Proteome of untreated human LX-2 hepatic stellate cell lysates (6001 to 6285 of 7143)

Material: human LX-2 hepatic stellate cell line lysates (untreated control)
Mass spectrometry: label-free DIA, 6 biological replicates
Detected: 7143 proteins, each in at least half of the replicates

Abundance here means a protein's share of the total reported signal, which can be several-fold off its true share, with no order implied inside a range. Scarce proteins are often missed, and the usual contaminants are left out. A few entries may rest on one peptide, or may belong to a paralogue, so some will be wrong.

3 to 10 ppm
ABHD17A
ACSS1
ADAMTS12
ADGRB2
AEBP1
AKAP1
ALAS1
AMOTL1
ANAPC11
AP5B1
ARHGAP21
ARHGAP31
ARHGAP6
ARHGEF10
ARNT
ASB1
ATE1
ATF6B
ATG12
ATN1
AURKB
BACH1
BAIAP2L1
BAZ1A
BCL7C
BICD1
BIRC5
BMS1
BRD9
BRI3
C3
CAB39L
CAPN15
CASC3
CASP9
CCDC82
CCDC9
CDC42SE1
CDK5RAP1
CDR2
CEP170B
CHN1
CMSS1
COIL
COQ3
CPEB4/CPEB2/CPEB3
CTSH
CYP2U1
CYTH2
DCLK1
DDHD2
DDX10
DDX59
DEPDC5
DGKZ
DGLUCY
DNAJC25
DPH3
DRG2
DTNA
DTX2
DUS1L
DUS2
DUSP14
DXO
E2F1
EAPP
EGFL7
EMSY
ESPL1
FAM118B
FAM171A2
FAM234B
FBN2
FBXO17
FBXW2
FKBP14
FLCN
FOXP4
FOXRED2
GALK2
GBP3
GCNT1
GGPS1
GMEB2
GMIP
GNL3L
HAUS7
HLX
HNRNPA1L2
HOXA2/HOXB2
IFT56
INTS4
INTS5
IP6K1
IQSEC2
IRF9
ISG20
ITPK1
ITPKA
KATNB1
KCTD17
KCTD2
KDM3A
KIF21A
KIN
L3MBTL1
LDAF1
LIN37
LPCAT4
LRP10
LRRC41
MAFF
MAN2B2
MAN2C1
MAP3K6
MARS2
MCC
MDC1
MED21
MED8
MED9
MELK
METTL17
MID1IP1
MIDEAS
MMP2
MOCOS
MRAS
MRPL51
MSRA
MT-CYB
MTA1
MTARC2
MTMR9
MYO1D
MZT2A
N4BP1
NACA2
NAT1
NAV3
NCAM2
NCOA6
NECTIN3
NFAT5
NGDN
NID1
NINJ1
NPEPL1
NR2C2
NSMAF
NUDT12
OCC1
OSBPL7
P4HTM
PAM
PARD6G/PARD6B/PARD6A
PASK
PBRM1
PDF
PEAR1
PEX13
PFKFB3
PGS1
PIK3CB
PIP5K1C
PISD
PLEKHM2
PLPP6
PNISR
POFUT2
POLR1F
POMGNT2
POP5
PPTC7
PREX1
PRKAB2
PRPF18
PTCD1
PTTG1/PTTG2
PXDC1
R3HCC1
RAB30
RBBP6
RBM15
RCL1
RECQL5
RELB
RETREG1
RFFL
RFLNB
RGL2
RGS12
RHBDF1
RIGI
RMC1
RMI1
RMND5A
RNASET2
RNF138
RNF185
RNF187
ROGDI
RPAIN
RPL26
RRP15
RSBN1
RUFY3
SAMD1
SAMD4B
SCARF2
SCFD2
SEMA4B
SESTD1
SFT2D1
SFXN5
SH3BGRL2
SH3RF3
SIRT3
SLC15A4
SLC16A7
SLC25A28
SLC25A32
SLC25A44
SLC35B4
SLC38A9
SLC39A10
SLC41A3
SLC49A4
SLC7A5
SMARCA2
SNX11
SNX16
STK17B
TADA3
TAF11
TBC1D25
TBCK
TCTN3
TECTA
TFB2M
TFDP1
TIMM17A
TINF2
TIPIN
TMBIM1
TMED3
TMEM104
TMEM128
TMEM168
TMEM201
TMEM222
TMEM59
TMLHE
TMOD2
TMPPE
TPCN1
TRAPPC12
TRIM22
TRPC4
TSKU
TSPAN2
TXNDC16
TXNL4B
UQCC3
USP3
USP33
UTP3
WDR3
WDR41
WDR81
WNT5A
XYLB
YTHDC1
ZBTB8OS
ZCCHC17
ZCRB1
ZEB2
ZFAND2B
ZHX3
ZMYM2
ZMYM3
ZNF318
ZNF593
ZNF787